# Bacteroides thetaiotaomicron BT_0883 zf-RING_7 domain-containing protein

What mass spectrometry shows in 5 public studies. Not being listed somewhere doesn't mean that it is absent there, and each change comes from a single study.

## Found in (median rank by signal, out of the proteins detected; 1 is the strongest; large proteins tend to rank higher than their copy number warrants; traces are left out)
cultured cells: rank 130 of 1900 (4 studies, 93 to 150)
cultured cells (Bacteroides thetaiotaomicron with Agathobacter rectalis): rank 130 of 2000 (1 study)

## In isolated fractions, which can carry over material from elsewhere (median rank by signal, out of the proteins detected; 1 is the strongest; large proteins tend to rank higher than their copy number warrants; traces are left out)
cultured cells, membranes: rank 700 of 3200 (1 study)

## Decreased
egg-white protein vs glucose as sole carbon source — Bacteroides thetaiotaomicron VPI-5482 cultures in minimal medium — 2.1× (n=3)
mucin vs glucose as sole carbon source — Bacteroides thetaiotaomicron VPI-5482 cultures in minimal medium — 1.8× (n=3)
soy protein vs glucose as sole carbon source — Bacteroides thetaiotaomicron VPI-5482 cultures in minimal medium — 1.6× (n=3)